Title: Saccharomyces cerevisiae LSM6 (LSM complex subunit LSM6)

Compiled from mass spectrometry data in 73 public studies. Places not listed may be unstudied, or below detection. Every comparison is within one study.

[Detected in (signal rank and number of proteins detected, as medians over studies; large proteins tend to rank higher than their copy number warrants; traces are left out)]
  colonies [#650 of 2500 (1 study)]
  cultured cells [#1000 of 3200 (65 studies, middle half 830 to 1400)]
  meiotic cells [#1500 of 2600 (1 study)]

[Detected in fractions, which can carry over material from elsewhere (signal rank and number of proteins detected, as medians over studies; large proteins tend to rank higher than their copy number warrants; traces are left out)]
  cultured cells, 12,000 g pellet [#480 of 3600 (1 study)]
  cultured cells, 6,000 g pellet [#560 of 4000 (1 study)]
  cultured cells, 1,000 g pellet [#560 of 3900 (1 study)]
  cultured cells, 24,000 g pellet [#600 of 3400 (1 study)]
  cultured cells, 3,000 g pellet [#640 of 3900 (1 study)]
  cultured cells, nucleus [#690 of 3300 (1 study)]
  cultured cells, 78,000 g pellet [#710 of 2800 (1 study)]
  cultured cells, soluble fraction [#790 of 2700 (1 study)]
  cultured cells, mitochondria [#1100 of 4100 (1 study)]

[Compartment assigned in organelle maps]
  cytosol [yeast cells]

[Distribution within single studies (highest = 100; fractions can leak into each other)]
  fractions of cultured cells: 1,000 g pellet 100, 6,000 g pellet 95, 3,000 g pellet 87, 12,000 g pellet 82, down to cytosol 25

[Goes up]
  Saccharomyces cerevisiae cells; 37 °C for 60 min vs 25 °C, wild type: 2x (n=3)

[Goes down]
  Saccharomyces cerevisiae BY4741 yeast cells; spe1 deletion vs wild type, both under 6 h nitrogen starvation: 1.9x (n=4)

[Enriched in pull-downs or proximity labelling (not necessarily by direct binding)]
  TAP-tag purifications from Saccharomyces cerevisiae cells vs total protein extract of Saccharomyces cerevisiae cells; Dhh1-TAP pull-down vs total extract: 4700x (n=3)
  TAP-tag purifications from Saccharomyces cerevisiae cells vs total protein extract of Saccharomyces cerevisiae cells; Lsm1-TAP pull-down vs total extract: 5000x (n=3)
  TAP-tag purifications from Saccharomyces cerevisiae cells vs total protein extract of Saccharomyces cerevisiae cells; Lsm7-TAP pull-down vs total extract: 5700x (n=3)
  TAP-tag purifications from Saccharomyces cerevisiae cells vs total protein extract of Saccharomyces cerevisiae cells; Pat1-TAP pull-down vs total extract: 2400x (n=3)
  Saccharomyces cerevisiae eIF2A-TAP strain with catalytic-dead Xrn1 (D206A), grown in YPGlu medium; eIF2A-TAP pull-down vs total lysate input: 5x (n=6)
  Xrn1-TAP affinity purifications from Saccharomyces cerevisiae (BY4741 background) vs total cell extracts of Saccharomyces cerevisiae Xrn1-TAP strain (BY4741 background); Xrn1-TAP eluate vs total cell extract, post-diauxic shift: 11x (n=3)
  anti-FLAG pull-downs from Saccharomyces cerevisiae cells; FLAG-tagged Jlp2 pull-down vs HA-tagged Jlp2 control: 19x (n=4)